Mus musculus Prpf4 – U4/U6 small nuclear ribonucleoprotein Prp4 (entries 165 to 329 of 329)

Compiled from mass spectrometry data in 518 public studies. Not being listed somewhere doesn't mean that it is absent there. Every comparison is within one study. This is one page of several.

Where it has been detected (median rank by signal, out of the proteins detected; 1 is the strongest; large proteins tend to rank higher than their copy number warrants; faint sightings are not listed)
- quadriceps muscle [no. 1900 of 4000 (1 study)]
- small intestine [no. 2300 of 6000 (2 studies, 2200 to 2400)]
- reprogrammed hepatocytes [no. 1800 of 3800 (1 study)]
- pelvis [no. 2300 of 6100 (1 study)]
- Hoxb8-derived macrophages [no. 2200 of 5100 (2 studies, 2000 to 2300)]
- mammary tumor cells [no. 1600 of 2800 (2 studies, 1400 to 1800)]
- mini-oocytes [no. 2400 of 6000 (1 study)]
- cancer-associated fibroblasts [no. 2300 of 5500 (1 study)]
- tail tendon [no. 1500 of 2300 (1 study)]
- jejunum [no. 2300 of 5400 (3 studies, 2300 to 3000)]
- cultured microglia [no. 2600 of 7000 (1 study)]
- cecal submucosal edema [no. 1400 of 2100 (1 study)]
- glomerulus [no. 2000 of 4200 (3 studies, 1500 to 2600)]
- colon [no. 2800 of 8200 (4 studies, 2400 to 3300)]
- femur [no. 2500 of 6200 (1 study)]
- forearm bone [no. 2500 of 6400 (1 study)]
- Th17 cells [no. 2200 of 4600 (2 studies, 1200 to 3300)]
- retina [no. 2200 of 4500 (10 studies, middle half 2100 to 2400)]
- cortical cultures [no. 2100 of 4200 (1 study)]
- cortical cultures (Mus musculus with Human alphaherpesvirus 1) [no. 2100 of 4100 (1 study)]
- MEF cells [no. 2400 of 5100 (1 study)]
- KP-1 cells [no. 2000 of 3600 (1 study)]
- dorsal root ganglion [no. 3000 of 7900 (3 studies, 2400 to 3300)]
- liver-recruited macrophages [no. 2300 of 4600 (1 study)]
- lung [no. 2700 of 6300 (13 studies, middle half 1900 to 2900)]
- gastric epithelial cells [no. 2300 of 4400 (1 study)]
- pericytes [no. 2500 of 5000 (1 study)]
- tenocytes [no. 2700 of 6200 (1 study)]
- AML12 cells [no. 2200 of 4100 (3 studies, 1600 to 3100)]
- KPK cells [no. 2100 of 3700 (1 study)]
- brain endothelial cells [no. 2600 of 5500 (3 studies, 2400 to 3000)]
- back skin [no. 2100 of 3600 (1 study)]
- stomach [no. 3100 of 7700 (3 studies, 3100 to 4200)]
- osteoclasts [no. 2100 of 3400 (1 study)]
- calvaria [no. 2400 of 4600 (1 study)]
- blood myeloid cells [no. 2800 of 6000 (1 study)]
- bone marrow-derived dendritic cells [no. 2100 of 3200 (1 study)]
- GT1-7 cells [no. 2200 of 3700 (1 study)]
- Paneth cells (Mus musculus with Salmonella enterica) [no. 2500 of 4600 (1 study)]
- liver [no. 2800 of 5700 (50 studies, middle half 2300 to 3200)]
- nucleus pulposus [no. 2400 of 4300 (1 study)]
- heart left ventricle [no. 2700 of 5100 (2 studies, 2300 to 3000)]
- hippocampal neurons [no. 3200 of 7300 (2 studies, 1800 to 4600)]
- Paneth cells [no. 2500 of 4600 (1 study)]
- paw skin [no. 3100 of 6900 (2 studies, 2700 to 3600)]
- morula [no. 2500 of 4300 (2 studies, 1700 to 3200)]
- hippocampus [no. 3100 of 6600 (12 studies, middle half 2800 to 3500)]
- forepaw [no. 2200 of 3500 (1 study)]
- kidney tubules [no. 3000 of 6100 (2 studies, 2900 to 3100)]
- calvarial osteoblasts [no. 2700 of 4800 (1 study)]
- adipose tissue [no. 3100 of 6500 (1 study)]
- alveolar type 2 cells [no. 2400 of 3700 (1 study)]
- kidney [no. 3000 of 5900 (16 studies, middle half 2700 to 3300)]
- alveolar macrophages [no. 2500 of 4000 (1 study)]
- striatum [no. 3200 of 6500 (3 studies, 2800 to 3400)]
- thoracic aorta [no. 3600 of 7900 (1 study)]
- gonadal adipose tissue [no. 3200 of 6400 (1 study)]
- skin fibroblasts [no. 3000 of 5400 (1 study)]
- hippocampal CA pyramidal cell layer [no. 2500 of 3800 (1 study)]
- sublingual gland [no. 2600 of 3900 (1 study)]
- gonadal white adipocytes [no. 3600 of 7600 (1 study)]
- cerebral cortex [no. 3400 of 6800 (7 studies, 1700 to 3800)]
- colon (Mus musculus with Citrobacter rodentium) [no. 2800 of 4700 (1 study)]
- brain [no. 3200 of 6000 (24 studies, middle half 2600 to 3900)]
- cecum [no. 2700 of 4200 (1 study)]
- pancreas [no. 3600 of 7400 (2 studies, 3200 to 4000)]
- thalamus [no. 3900 of 8800 (1 study)]
- heart [no. 3000 of 5200 (8 studies, middle half 2500 to 3200)]
- diaphragm [no. 3400 of 6100 (1 study)]
- epididymal white adipose tissue [no. 3500 of 6200 (3 studies, 2300 to 3700)]
- intestine [no. 3900 of 7600 (3 studies, 1500 to 4800)]
- subcutaneous white adipose tissue [no. 3500 of 6100 (3 studies, 3300 to 3700)]
- brown adipose tissue [no. 3500 of 6000 (4 studies, 2900 to 5300)]
- aorta [no. 3200 of 4800 (1 study)]
- skeletal muscle [no. 3800 of 6500 (3 studies, 1900 to 3900)]
- hypothalamus [no. 3700 of 6300 (3 studies, 2900 to 4300)]
- soleus muscle [no. 3300 of 4800 (1 study)]
- prefrontal cortex [no. 3600 of 5600 (2 studies, 2900 to 4300)]
- left ventricle [no. 3400 of 4900 (1 study)]
- subcutaneous adipose tissue [no. 3900 of 6200 (2 studies, 2300 to 5600)]
- nucleus accumbens [no. 3700 of 5400 (1 study)]
- visceral adipose tissue [no. 5700 of 8700 (1 study)]

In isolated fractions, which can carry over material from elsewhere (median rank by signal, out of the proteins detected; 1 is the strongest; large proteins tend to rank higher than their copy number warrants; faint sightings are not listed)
- T-cell blasts, exosomes [no. 120 of 3100 (1 study)]
- liver, pericentric heterochromatin [no. 110 of 2100 (1 study)]
- C2C12 cells, nucleus [no. 200 of 5800 (1 study)]
- liver, nucleus [no. 150 of 2800 (1 study)]
- brain, pericentric heterochromatin [no. 200 of 2800 (1 study)]
- T-cell blasts, T-cell immunological synaptosomes [no. 220 of 3300 (1 study)]
- brain, nucleus [no. 250 of 3100 (1 study)]
- forebrain excitatory neurons, nucleus [no. 260 of 2100 (1 study)]
- embryonic stem cells, nuclear extract [no. 320 of 3200 (2 studies, 290 to 340)]
- pluripotent stem cells, chromatin [no. 480 of 5600 (1 study)]
- hepatic stellate cells, cytosol [no. 370 of 3100 (1 study)]
- early differentiated embryonic stem cells, chromatin [no. 440 of 4200 (1 study)]
- pachytene/diplotene/diakinesis spermatocytes, chromatin [no. 330 of 2000 (1 study)]
- leptotene/zygotene spermatocytes, chromatin [no. 300 of 1700 (1 study)]
- embryonic stem cells, nucleus [no. 690 of 6700 (1 study)]
- epiblast stem cells, chromatin [no. 570 of 4000 (1 study)]
- embryonic stem cells, chromatin [no. 530 of 3400 (6 studies, 260 to 700)]
- brain microvessels, microvascular fragments [no. 890 of 9100 (1 study)]
- embryonic stem cells, mitotic chromosomes [no. 710 of 3100 (1 study)]
- J774 macrophages, light membranes [no. 730 of 3100 (1 study)]
- embryonic stem cells, cytosol [no. 800 of 3300 (1 study)]
- hepatic stellate cells, membranes [no. 920 of 3900 (1 study)]
- retina outer nuclear layer, outer nuclear layer [no. 860 of 3200 (1 study)]
- brain endothelial cells, extracellular vesicles [no. 1100 of 4900 (1 study)]
- cerebral cortex, cytosol [no. 1500 of 8200 (1 study)]
- small intestinal epithelial cells, membranes [no. 1400 of 6400 (1 study)]
- liver, post-nuclear supernatant [no. 1100 of 3800 (1 study)]
- mesothelial cells, membranes [no. 1400 of 6000 (1 study)]
- pancreas, soluble fraction [no. 1200 of 4000 (1 study)]
- MH-S cells, extracellular vesicles [no. 1200 of 4300 (1 study)]
- liver, nuclear extract [no. 1600 of 6500 (1 study)]
- hippocampus, cytosol [no. 1700 of 7800 (1 study)]
- bone marrow, cytoplasm [no. 1900 of 7300 (1 study)]
- lung, nuclear extract [no. 2000 of 7400 (1 study)]
- kidney, nuclear extract [no. 2000 of 7200 (1 study)]
- bone marrow, membranes [no. 2200 of 8500 (1 study)]

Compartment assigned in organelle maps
- nucleus [liver, RAW264.7 cells]
- nucleus, non-chromatin [E14TG2a cells]

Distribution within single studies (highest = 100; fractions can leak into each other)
- blastocyst 100, morula 49, 8-cell embryo 46, 4-cell embryo 36, down to MII oocytes 22
- microglia 100, BV-2 cells 54, cultured microglia 30
- bone marrow 100, spleen 93, small intestine 81, large intestine 76, down to liver 46
- dorsal spinal cord 100, dorsal root ganglion 77, paw skin 63, sciatic nerve 26
- fractions of neural stem cells: nucleus 100, cytosol 59, whole 47
- cerebellum 100, olfactory bulb 68, frontal cortex 59, tectum 53, down to striatum 50
- fractions of 4T1 cells: small extracellular vesicles 100, large extracellular vesicles 54, 2800 g pellet 39, blebbisomes 13

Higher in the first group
- Ndufs4 knockout vs non-targeting control, in allograft tumors of mouse melanoma cells grown in C57BL/6 mice: 1.3x (n=4)
- 4F mini-oocytes (day 21) vs in vivo fully grown oocytes, in oocyte-like cells (mini-oocytes) induced in culture from mouse embryonic stem cells vs fully grown oocytes collected from ovaries of mice: 3.7x (n=3)
- 8F mini-oocytes (day 21) vs in vivo fully grown oocytes, in oocyte-like cells (mini-oocytes) induced in culture from mouse embryonic stem cells vs fully grown oocytes collected from ovaries of mice: 3.6x (n=3)
- valinomycin with oleic acid vs valinomycin alone, in mouse NIH-3T3 fibroblasts: quantified only in Valinomycin + oleic acid (n=3)
- 24 h 2D culture of primary hepatocytes vs whole liver, in primary hepatocytes isolated from liver of adult male C57BL/6NTac mice and 2D-cultured vs liver of adult male C57BL/6NTac mice: 3.1x (n=8)
- Pkp2 conditional knockout vs control, in right ventricle of mice: 1.3x (n=5)

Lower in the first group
- trametinib plus nintedanib (3 days) vs untreated, in secreted proteins in concentrated culture supernatant of mouse 9091 pancreatic cancer cells: 3.7x (n=3)
- day 4 neutrophils vs day 0 progenitors, control cells, in neutrophils differentiated from mouse Hoxb8 cells for 4 days vs mouse Hoxb8 cell-derived progenitors, before differentiation: 2.2x (n=3)
- high-fat diet-induced obesity vs chow-fed control, in inguinal white adipose tissue of adult male C57BL/6J mice: 2.2x (n=5)
- 4 weeks vs 1 week of age, in kidney of C57BL/6J mice: 1.7x (n=10)
- IgE and IL-4 vs untreated, in cultured primary mouse mast cells: 1.5x (n=4)
- P0 vs E17, in neocortex lysate of CD-1 mice: 1.8x (n=3)
- valinomycin vs vehicle, in mouse NIH-3T3 fibroblasts: quantified only in DMSO control (n=3)
- postnatal day 15 vs day 10, in oocytes isolated from mouse ovaries: 3.4x (n=6)
- beta-cell Vps41 knockout vs floxed control, in pancreatic islets of female mice: 1.5x (n=3)
- embryonic day 14.5 vs embryonic day 12.5, in laser-capture microdissected tail tendon bundles of C57BL/6 mouse embryos: 3.6x (n=3)

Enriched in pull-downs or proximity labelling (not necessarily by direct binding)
- anti-RBM5 rabbit antibody pull-down vs no-antibody control, wild type, in brain tissue of wild-type and R6/2 Huntington's disease model mice, co-immunoprecipitation: quantified only in WT RBM5 rabbit Ab (n=4)
- wild-type Morc3-3xFLAG rescue pull-down vs untagged control pull-down, in anti-FLAG pull-downs from crosslinked chromatin of mouse embryonic stem cells: quantified only in Morc3 wt rescue (n=3)
- EU-labelled vs no-EU control, 0 h of NANOG degradation, in EU-RNA click-chemistry pull-downs from mouse embryonic stem cells: quantified only in EU 0 h (n=3)
- mTurbo-RBM7 (10 min biotin) vs untagged cells (10 min biotin), in streptavidin pull-downs from mouse embryonic stem cells: 16x (n=3)
- biotin-labelled p300 proximity pull-down vs no-biotin control, in streptavidin pull-downs from mouse gastruloids expressing a p300 proximity-labelling fusion: 2x (n=3)
- MCM2-TurboID pull-down vs control, in streptavidin pull-downs of biotinylated proteins from S-phase synchronized mouse NIH3T3 cells: quantified only in MCM2 (n=2)
- POLE3-TurboID pull-down vs control, in streptavidin pull-downs of biotinylated proteins from S-phase synchronized mouse NIH3T3 cells: quantified only in POLE3 (n=2)
- 5' cap ssRNA vs 5' hydroxyl ssRNA, in nucleic acid affinity pull-downs from lysates of mouse RAW 264.7 macrophages: quantified only in ssRNA-CAP (n=4)

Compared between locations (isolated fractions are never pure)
- brain capillary fraction vs whole brain lysate, in Mus musculus: 2x higher (n=4)
- isolated brain endothelial cells vs full brain tissue, in Mus musculus: 4x higher (n=4)
- cerebellum vs frontal cortex, in Mus musculus: 1.7x higher (n=8)
- GFP-positive interneurons vs GFP-negative cells, both from sham mice, in Mus musculus: 1.9x higher (n=6)
- dentate gyrus granule cells vs CA pyramidal cells, in Mus musculus: 2.5x higher (n=2)
- lung vs liver, ZT7, in Mus musculus nuclear extract: 1.9x lower (n=3)
- nucleus vs whole cell input, in mouse neural stem cells: 2.1x higher (n=4)
- nucleus vs cytosol, in mouse neural stem cells: 1.7x higher (n=4)
- podocytes vs endothelial cells, in Mus musculus: 1.9x lower (n=5)
- outer nuclear layer vs photoreceptor segments, in control mice, in Mus musculus: 11x higher (n=6)
- epithelial cell-enriched fraction vs whole jejunum tissue, in Mus musculus: 2x higher (n=9)
- TIS vs parental cell lysate, in Mus musculus T-cell blasts: 5.1x higher (n=3)
- exosomes vs parental cell lysate, in Mus musculus T-cell blasts: 17x higher (n=3)
- TIS vs parental cell lysate, in Mus musculus T-cell blasts: 20x higher (n=3)